## Grainyhead-like protein 2 homolog (GRHL2) in Homo sapiens

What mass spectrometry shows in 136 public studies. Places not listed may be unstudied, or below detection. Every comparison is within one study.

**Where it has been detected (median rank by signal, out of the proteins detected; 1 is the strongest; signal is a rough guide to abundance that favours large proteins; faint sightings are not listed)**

BT-20 cells; rank 1200 of 8100 (1 study)
MCF7 and T47D cells; rank 1500 of 7400 (1 study)
HaCaT cells (Homo sapiens with Human alphaherpesvirus 1); rank 1300 of 5800 (1 study)
MO3.13 cells; rank 720 of 1700 (1 study)
SU.86.86 cells; rank 1600 of 7900 (1 study)
LNCaP AI cells; rank 1500 of 6700 (1 study)
NCI-H1568 cells; rank 1600 of 7200 (1 study)
MDA-MB-468 cells; rank 1900 of 8800 (2 studies)
mammary xenograft tumor (Homo sapiens with Mus musculus); rank 1900 of 8100 (1 study)
mammary epithelial and breast cancer cell lines; rank 1400 of 4300 (1 study)
KYSE-270 cells; rank 2100 of 8300 (1 study)
MCF-7 cells; rank 2100 of 6400 (21 studies, middle half 1800 to 2900)
VCaP cells; rank 2100 of 6300 (2 studies, 1600 to 2600)
HPAC cells; rank 2200 of 6100 (1 study)
urothelial cells (Homo sapiens with BK polyomavirus); rank 2500 of 7500 (1 study)
urothelial cells; rank 2500 of 7500 (1 study)
T47D cells; rank 2200 of 5900 (3 studies, 2200 to 2300)
organotypic epidermis; rank 2400 of 6700 (1 study)
2-cell embryo; rank 2300 of 6100 (1 study)
Ishikawa cells; rank 2200 of 5400 (2 studies, 1800 to 2600)
HSC-6 cells; rank 1800 of 3200 (1 study)
EBC-1 cells; rank 2700 of 7100 (1 study)
22Rv1 cells; rank 2500 of 6000 (4 studies, 1100 to 4200)
LS180 cells; rank 3500 of 11000 (1 study)
germinal vesicle oocytes; rank 2600 of 6000 (1 study)
HT-29 cells; rank 3100 of 8300 (4 studies, 1500 to 4000)
DLD-1 cells; rank 3000 of 7800 (4 studies, 1400 to 3500)
SCC13 cells; rank 2300 of 4400 (1 study)
SW1463 cells; rank 3200 of 8600 (1 study)
skin tumor; rank 2900 of 6500 (1 study)
prostate cancer cells; rank 3300 of 8400 (2 studies, 3100 to 3500)
embryoid bodies; rank 3500 of 9500 (1 study)
HaCaT cells; rank 3300 of 8400 (3 studies, 1200 to 3900)
KM12 cells; rank 3000 of 6700 (1 study)
KM12L4a cells; rank 2800 of 5600 (1 study)
A431/CCKBR cells; rank 2300 of 3500 (1 study)
gastric cancer cell lines; rank 3300 of 7500 (1 study)
SCaBER cells; rank 2800 of 5400 (1 study)
Calu-3 cells (Homo sapiens with Severe acute respiratory syndrome coronavirus 2); rank 3300 of 7400 (3 studies, 2300 to 3800)
Calu-3 cells; rank 3300 of 7400 (2 studies, 3300 to 3400)
A431 cells; rank 3500 of 8000 (2 studies)
GP2d cells; rank 3100 of 6200 (1 study)
breast tumor; rank 2600 of 4400 (2 studies, 2400 to 2800)
BT-474 cells; rank 3500 of 8000 (2 studies, 3100 to 3900)
embryonic stem cells; rank 3400 of 7200 (3 studies, 3300 to 4700)
tumor; rank 3300 of 6200 (1 study)
prostate cancer organoids; rank 3500 of 7100 (1 study)
N/TERT-1 keratinocytes; rank 3500 of 6900 (1 study)
OECM-1 cells; rank 3500 of 6700 (1 study)
pancreas; rank 3400 of 6200 (1 study)
Caco-2 cells; rank 3700 of 7400 (1 study)
SNU-C5 cells (Homo sapiens with Escherichia coli); rank 4100 of 9100 (1 study)
LNCaP cells; rank 3400 of 6300 (5 studies, 1600 to 3900)
Caco-2 cells (Homo sapiens with Severe acute respiratory syndrome coronavirus 2); rank 3700 of 7400 (1 study)
colorectal cancer organoids; rank 3400 of 6300 (2 studies, 3400 to 3500)
Panc 10.05 cells; rank 3200 of 5500 (1 study)
MCF10A cells; rank 3700 of 7400 (3 studies, 1700 to 4300)
SNU-C5 cells; rank 3900 of 8000 (1 study)
patient-derived tumoroids; rank 3600 of 6600 (1 study)
LS1034 cells; rank 4000 of 7900 (1 study)
HCT116 cells; rank 4000 of 7800 (9 studies, middle half 3100 to 4300)
hESC-derived organoids; rank 3900 of 7200 (1 study)
skin; rank 3400 of 5200 (1 study)
induced pluripotent stem cells; rank 4200 of 7900 (6 studies, 2400 to 5600)
Huh7 cells; rank 5000 of 11000 (1 study)
blastocyst; rank 3700 of 5800 (1 study)
H441 cells; rank 4300 of 7700 (2 studies, 3900 to 4800)
NCI-H292 cells; rank 3800 of 6000 (1 study)
HCT-15 cells; rank 3900 of 5900 (2 studies, 3800 to 4000)
KM12SM cells; rank 4200 of 6700 (1 study)
colon organoids; rank 4400 of 7500 (1 study)
KM12C cells; rank 4400 of 6800 (1 study)
NCI-H660 cells; rank 5400 of 9500 (1 study)
BT-549 cells; rank 4600 of 7000 (1 study)
SK-MEL-28 cells; rank 5800 of 11000 (1 study)
SW1990 cells; rank 4700 of 7000 (1 study)
head and neck squamous cell carcinoma tumor; rank 5300 of 9200 (1 study)
MDA-MB-231 cells; rank 4900 of 7000 (1 study)
trophectoderm-like cells; rank 5400 of 8600 (1 study)
ovarian tumor; rank 5100 of 7300 (3 studies, 4200 to 6100)
lung; rank 6000 of 9800 (2 studies, 5200 to 6800)
foreskin fibroblasts; rank 6200 of 9000 (1 study)
colorectal tumor; rank 6700 of 10000 (1 study)
iPSC-derived cardiomyocytes; rank 7300 of 11000 (1 study)
1321N1 cells; rank 7300 of 11000 (1 study)

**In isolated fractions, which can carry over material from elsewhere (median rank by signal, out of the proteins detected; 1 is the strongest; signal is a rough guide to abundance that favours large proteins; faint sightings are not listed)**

LNCaP cells, extracellular vesicles; rank 1000 of 3800 (1 study)

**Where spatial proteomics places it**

nucleus; NCI-H1568 cells, NCI-H1975 cells, NCI-H2009 cells, NCI-H727 cells
chromatin; CFBE41o- cells

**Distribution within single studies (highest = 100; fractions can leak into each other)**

prostate cancer cell lines 100, upper aerodigestive tract cancer cell lines 100, esophagus cancer cell lines 88, breast cancer cell lines 77, down to kidney cancer cell lines 9
MCF7 cells 100, HCC1954 cells 86, HCC1187 cells 86, LCC2 cells 84, down to BT-549 cells 31
T47D cells 100, MCF7 cells 97, BT-20 cells 84, HCC1419 cells 81, down to CAL-51 cells 31
HCC1599 cells 100, MDA-MB-453 cells 76, SUM185PE cells 73, HCC2157 cells 71, down to BT-549 cells 24
HT-29 cells 100, induced pluripotent stem cells 54, RKO cells 3
embryoid bodies 100, embryonic stem cells 37, foreskin fibroblasts 35
SU.86.86 cells 100, KYSE-270 cells 62
MCF7 cells 100, A431 cells 59
HPAC cells 100, Panc 10.05 cells 44, SW1990 cells 18, PANC-1 cells 6, down to MIA PaCa-2 cells 1
MCF7 cells 100, LNCaP cells 95, K562 cells 2, GAMG cells 1, down to Jurkat cells 1

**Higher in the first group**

embryoid body differentiation vs undifferentiated stem cells, in embryoid bodies differentiated from human HS980 embryonic stem cells vs human HS980 embryonic stem cells: 2.6-fold (n=3)
BRG1 knockout after 8 months vs early time point, in human HCT116 colorectal cancer cells: 1.8-fold (n=2)
iPSC 201B7 vs parental dermal fibroblasts, in human induced pluripotent stem cells 201B7 vs human dermal fibroblasts HDF1388 in culture: quantified only in iPSC (n=3)
day 17 of differentiation vs day 0, in human induced pluripotent stem cells differentiated into keratinocytes in culture: 2.4-fold (n=5)
squamous cell carcinoma vs adenocarcinoma, in early-stage non-small cell lung cancer tumours: 1.3-fold (n=32)
large cell neuroendocrine carcinoma vs adenocarcinoma, in early-stage non-small cell lung cancer tumours: 1.4-fold (n=10)
long-term zinc treatment vs untreated, in human PC-3 prostate cancer cells: quantified only in PC-3 zinc (n=3)
2% DMSO vs N2B27 medium without DMSO, in human naive pluripotent stem cells differentiated in 2D culture toward trophectoderm: 4.7-fold

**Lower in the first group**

long-term zinc treatment vs untreated, in human 22Rv1 prostate cancer cells: 2.2-fold (n=3)
PeS-9 (4 µM, 48 h) vs DMSO vehicle, in human 22Rv1 prostate cancer cells: 1.7-fold (n=3)
cortical organoids (IDMA medium) vs undifferentiated iPSCs, in 10-week cortical organoids differentiated from human induced pluripotent stem cells vs human induced pluripotent stem cells (UCLiOO017-A-1 line): quantified only in iPSC (n=3)
embryoid body differentiation vs undifferentiated stem cells, in embryoid bodies differentiated from human H9 embryonic stem cells vs human H9 embryonic stem cells: 1.4-fold (n=3)
gefitinib-resistant HCC827/GR vs parental HCC827, in human HCC827 lung adenocarcinoma cells: quantified only in HCC827 parental (n=3)
PHD2 and GSTP1 double knockout vs control, in human HT29 colorectal cancer cells: 1.5-fold (n=3)
day 1 vs day 0 of neuronal differentiation, in H9 human embryonic stem cells differentiating into induced neurons by NGN2 induction: 3.1-fold (n=2)
day 2 vs day 0 of neuronal differentiation, in H9 human embryonic stem cells differentiating into induced neurons by NGN2 induction: 7.9-fold (n=2)
day 4 vs day 0 of neuronal differentiation, in H9 human embryonic stem cells differentiating into induced neurons by NGN2 induction: 9.2-fold (n=2)
day 6 vs day 0 of neuronal differentiation, in H9 human embryonic stem cells differentiating into induced neurons by NGN2 induction: 8.5-fold (n=2); this study has 3 more such comparisons
day 7 of neuronal induction vs undifferentiated iPSCs, in human iPSC-derived cells carrying doxycycline-inducible NGN2, cultured feeder-free: quantified only in iPSC (n=3)
day 14 of neuronal induction vs undifferentiated iPSCs, in human iPSC-derived cells carrying doxycycline-inducible NGN2, cultured feeder-free: quantified only in iPSC (n=3)
day 7 of neuronal differentiation vs undifferentiated iPSCs, in human KOLF2.1J iPSCs differentiated into neurons in culture: 3.5-fold (n=5)
day 21 of neuronal differentiation vs undifferentiated iPSCs, in human KOLF2.1J iPSCs differentiated into neurons in culture: quantified only in day 0 (n=5)
day 1 vs day 0 of doxycycline-induced NGN3 differentiation, in human NGN3-inducible iPSC-derived neurons (NGN3m line) differentiated in culture: quantified only in Day 0 (n=3)
day 3 vs day 0 of doxycycline-induced NGN3 differentiation, in human NGN3-inducible iPSC-derived neurons (NGN3m line) differentiated in culture: quantified only in Day 0 (n=3)
day 5 vs day 0 of doxycycline-induced NGN3 differentiation, in human NGN3-inducible iPSC-derived neurons (NGN3m line) differentiated in culture: quantified only in Day 0 (n=3)
FGF2 (24 h) vs control, in human MCF-7 breast cancer cells: 1.9-fold (n=3)
FGF4 (24 h) vs control, in human MCF-7 breast cancer cells: 1.7-fold (n=3)
PC3 prostate cancer cells vs benign RWPE-1 cells, both in MEM, in human PC3 prostate cancer cells vs human RWPE-1 benign prostate epithelial cells: 3.4-fold (n=3)
compound T (48 h) vs DMSO, in human PC3 cells: 1.8-fold (n=3)

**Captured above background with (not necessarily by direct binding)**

ARNTL pull-down vs IgG, enzalutamide-resistant 42D cells, in RIME pull-downs from human 42D enzalutamide-resistant prostate cancer cells: quantified only in ARNTL 42D (n=4)
ARNTL pull-down vs IgG, cells treated with enzalutamide for 48 h, in RIME pull-downs from human LNCaP prostate cancer cells: quantified only in ARNTL enzalutamide (n=4)
FOXA1-BioID vs GFP-BioID, in streptavidin pull-downs of BioID fusions from human LNCaP cells: 3-fold (n=3)
H3K9me3-targeted ProtA-Turbo vs IgG-targeted control, in streptavidin pull-downs after antibody-targeted ProtA-Turbo biotinylation in human MCF7 cells: quantified only in H3K9me3 targeted (n=3)
ERα-Flag BAR without doxycycline vs with doxycycline (ERα-Flag silenced), in anti-Flag BAR pull-downs from human MCF7-Tet-Off cells with inducible ERα-Flag: 6.4-fold (n=3)
ERα BAR vs no-primary-antibody control, in BAR pull-downs from human MCF7 cells: 2.5-fold (n=3)
ERα pull-down vs IgG, both DMSO-treated, in RIME pull-downs from human MCF-7 cells: quantified only in ER DMSO (n=4)
ERα pull-down vs IgG, both dTRIM24-treated, in RIME pull-downs from human MCF-7 cells: quantified only in ER dTRIM24 (n=4)
anti-ER pull-down vs rabbit IgG, both DMSO-treated, in RIME pull-downs from human MCF7 cells: quantified only in ER DMSO (n=4)
anti-ER pull-down vs rabbit IgG, both Nutlin-treated, in RIME pull-downs from human MCF7 cells: quantified only in ER Nutlin (n=4)
SUMO2/3 pull-down vs IgG control pull-down, vehicle-treated, in RIME chromatin pull-downs from human VCaP cells: quantified only in SUMO DMSO vehicle (n=3)
AR pull-down vs normal rabbit serum control pull-down, both with DHT for 2 h, in RIME chromatin pull-downs from human VCaP cells: quantified only in AR DMSO DHT (n=3)

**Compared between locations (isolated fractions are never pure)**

HT-29 cells vs iPSCs, in Homo sapiens: 1.8-fold higher (n=3)
RKO cells vs iPSCs, in Homo sapiens: 16-fold lower (n=3)

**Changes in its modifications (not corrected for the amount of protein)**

S125 phosphorylation (Q6ISB3): 10% serum (10 min) vs untreated, in human HaCaT cells: 8.7-fold higher (n=4)
S2 phosphorylation (Q6ISB3): 1 day vs 0 min of differentiation, in human pluripotent stem cells differentiating into cerebral organoids: 1.7-fold lower (n=4)
S2 phosphorylation (Q6ISB3): 4 days vs 0 min of differentiation, in human pluripotent stem cells differentiating into cerebral organoids: 2.3-fold lower (n=4)
S2 phosphorylation (Q6ISB3): 8 days vs 0 min of differentiation, in human pluripotent stem cells differentiating into cerebral organoids: 2.7-fold lower (n=4)
S219 phosphorylation (Q6ISB3): 10% serum (10 min) vs untreated, in human HaCaT cells: 7.9-fold higher (n=4)
S81 phosphorylation (Q6ISB3): MRTX1257 (24 h) vs DMSO, in human NCI-H358 lung cancer cells: 2.7-fold lower (n=4)
T164 phosphorylation (Q6ISB3): 10% serum (10 min) vs untreated, in human DLD-1 cells: 17-fold higher (n=4)
T164 phosphorylation (Q6ISB3): 10% serum (10 min) vs untreated, in human HaCaT cells: 3.5-fold higher (n=4)
T211 phosphorylation (Q6ISB3): MRTX1257 (24 h) vs DMSO, in human NCI-H358 lung cancer cells: 1.4-fold higher (n=4)
T211 phosphorylation (Q6ISB3): MRTX1257 (24 h) vs DMSO, in human SW837 colorectal cancer cells: 1.6-fold higher (n=4)
T211 phosphorylation (Q6ISB3): MRTX1257 (72 h) vs DMSO, in human SW837 colorectal cancer cells: 1.4-fold higher (n=4)